**Mus musculus Contactin-associated protein-like 2 (Cntnap2)**

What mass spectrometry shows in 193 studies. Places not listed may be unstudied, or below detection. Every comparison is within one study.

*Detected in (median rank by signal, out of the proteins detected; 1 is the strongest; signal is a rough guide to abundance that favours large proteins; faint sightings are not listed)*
• thalamus  #640 of 8800 (1 study)
• ventral tegmental area  #660 of 3200 (1 study)
• nucleus accumbens  #920 of 5400 (1 study)
• spinal cord  #750 of 3300 (5 studies, 590 to 1700)
• cerebrospinal fluid  #570 of 1800 (5 studies, 300 to 1000)
• cerebellum  #910 of 4500 (10 studies, middle half 790 to 960)
• striatum  #960 of 4900 (10 studies, middle half 870 to 1100)
• prefrontal cortex  #1000 of 5600 (4 studies, 730 to 2000)
• cerebral cortex  #1000 of 4800 (14 studies, middle half 850 to 1400)
• medial prefrontal cortex  #770 of 2400 (1 study)
• cortex  #1000 of 4200 (3 studies, 930 to 2300)
• hypothalamus  #1200 of 6000 (7 studies, 640 to 2200)
• tenocytes  #1300 of 6200 (1 study)
• mixed forebrain culture  #940 of 3300 (1 study)
• brain  #1100 of 4400 (45 studies, middle half 790 to 1600)
• cultured hippocampal neurons  #1200 of 4400 (1 study)
• dentate gyrus  #1100 of 3800 (2 studies, 960 to 1300)
• hippocampus  #1200 of 4300 (41 studies, middle half 1100 to 1500)
• brainstem  #1400 of 5000 (2 studies, 1200 to 1500)
• frontal cortex  #1400 of 5400 (2 studies, 890 to 2000)
• corpus callosum  #1400 of 5100 (2 studies, 1300 to 1500)
• olfactory bulb  #1700 of 5200 (2 studies, 1300 to 2200)
• motor cortex  #1100 of 2100 (1 study)
• medial forebrain bundle  #940 of 1500 (1 study)
• primary neurons  #2600 of 9200 (1 study)
• hippocampal slice culture  #1200 of 1700 (1 study)
• midbrain  #2100 of 5100 (1 study)
• hippocampal neurons  #2600 of 7300 (2 studies, 2300 to 2900)
• retina  #2800 of 7300 (3 studies, 2400 to 4500)
• pancreatic islets  #3200 of 8500 (2 studies, 1800 to 4700)
• sciatic nerve  #3000 of 6700 (4 studies, 2800 to 3200)
• hippocampal CA pyramidal cell layer  #2300 of 3800 (1 study)
• neural retina  #3100 of 6200 (2 studies, 2400 to 3700)
• cortico-hippocampal neurons  #2400 of 3800 (1 study)
• dorsal root ganglion  #3700 of 7900 (3 studies, 1600 to 4300)
• circle of Willis  #2600 of 4000 (1 study)
• forebrain  #3900 of 7600 (1 study)
• cortical neurons  #3900 of 6900 (3 studies, 2700 to 4100)
• hippocampal graft (Homo sapiens with Mus musculus)  #4400 of 7600 (1 study)
• astrocytes  #4100 of 6200 (1 study)

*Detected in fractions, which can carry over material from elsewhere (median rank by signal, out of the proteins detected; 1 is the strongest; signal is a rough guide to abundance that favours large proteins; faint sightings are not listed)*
• forebrain, integral membranes  #110 of 1900 (1 study)
• brain, membranes  #200 of 3900 (3 studies, 190 to 760)
• brain, myelin  #200 of 1300 (2 studies, 160 to 230)
• brain, extracellular vesicles  #280 of 2100 (1 study)
• spinal cord, insoluble fraction  #400 of 3800 (1 study)
• brain and spinal cord, myelin  #460 of 4400 (1 study)
• cerebral cortex, synaptic membranes  #250 of 1100 (1 study)
• cerebral cortex, synaptoneurosomes  #660 of 5500 (2 studies, 580 to 740)
• brain, synaptoneurosomes  #680 of 4300 (1 study)
• brain, synaptosomes  #490 of 1800 (1 study)
• hippocampus, FACS-sorted mossy fiber synaptosomes  #570 of 2400 (1 study)
• inferior colliculus, synaptosome-enriched P2 fraction  #800 of 4700 (1 study)
• hippocampus, autophagic vesicles  #510 of 1800 (1 study)
• brain, synaptic vesicles  #670 of 3100 (1 study)
• cerebral cortex, synaptosomes  #980 of 6400 (2 studies, 690 to 1300)
• synaptosomes  #710 of 3000 (1 study)
• striatum, synaptosomes  #1200 of 7800 (1 study)
• striatum, synaptic membranes  #680 of 2700 (2 studies, 660 to 700)
• striatum synaptosomes, synaptosomes  #670 of 2500 (1 study)
• hippocampus, synaptic membranes  #740 of 2900 (1 study)
• cerebellum, synaptic membranes  #770 of 3000 (1 study)
• hippocampus, synaptosomes  #1000 of 5000 (3 studies, 760 to 1300)
• brain, mitochondria  #780 of 2700 (2 studies, 640 to 910)
• cerebral cortex, cytosol  #2400 of 8200 (1 study)

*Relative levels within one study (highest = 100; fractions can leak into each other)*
• brain 100, kidney 15, liver 13
• brain 100, liver 26, kidney 22
• dorsal spinal cord 100, sciatic nerve 34, dorsal root ganglion 22, paw skin 5
• tectum 100, striatum 72, frontal cortex 70, cerebellum 70, down to olfactory bulb 39

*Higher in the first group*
• pexidartinib (PLX3397) microglia depletion vs untreated control, in cerebrospinal fluid of 3-month-old C57BL/6J mice: 1.6× (n=9)

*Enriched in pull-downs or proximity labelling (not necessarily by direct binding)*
• astrocyte TurboID endfoot pull-down vs tdTomato control pull-down, both PBS-injected, in streptavidin pull-downs of biotinylated proteins from isolated cortical blood vessels of adult mice with astrocyte-specific AAV expression: quantified only in TurboID PBS (n=3)
• astrocyte TurboID endfoot pull-down vs tdTomato control pull-down, both LPS-injected, in streptavidin pull-downs of biotinylated proteins from isolated cortical blood vessels of adult mice with astrocyte-specific AAV expression: quantified only in TurboID LPS (n=3)
• photosensitizer compound 2 vs control compound, in cerebellum homogenates of 5-week-old mice: 30× (n=3)
• CNTNAP2 BioID pull-down vs luciferase BioID control, in BioID streptavidin pull-downs from cultured mouse cortical neurons: 6× (n=3)
• anti-IgLON5 antibody-induced IgLON5 cluster proximity labeling vs control IgG labeling, in primary hippocampal neurons from wild-type neonatal mice cultured to DIV12, biotinylated by antibody-guided proximity labeling: 4.6× (n=4)

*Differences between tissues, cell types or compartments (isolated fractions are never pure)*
• isolated brain endothelial cells vs full brain tissue, in Mus musculus: 23× lower (n=4)
• dorsal spinal cord vs dorsal root ganglia, in Mus musculus: 4.5× higher (n=6)
• kidney vs brain, in Mus musculus: 6.8× lower (n=2)
• kidney vs brain, in Mus musculus: 4.6× lower (n=2)
• liver vs brain, in Mus musculus: 7.5× lower (n=2)
• liver vs brain, in Mus musculus: 3.8× lower (n=2)